# Akkermansia muciniphila von Willebrand factor type A (Amuc_1777)

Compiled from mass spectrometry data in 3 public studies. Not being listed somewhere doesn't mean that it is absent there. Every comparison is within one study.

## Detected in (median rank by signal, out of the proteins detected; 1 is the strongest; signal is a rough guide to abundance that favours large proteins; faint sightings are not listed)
- cultured cells: no. 750 of 1500 (1 study)
- feces (Mus musculus with Bacteroides caecimuris with Akkermansia muciniphila): no. 1700 of 3900 (1 study)

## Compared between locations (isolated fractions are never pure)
- extracellular vesicles vs EV-free supernatant [secreted fractions of Akkermansia muciniphila culture medium]: quantified only in EV-free supernatant (n=3)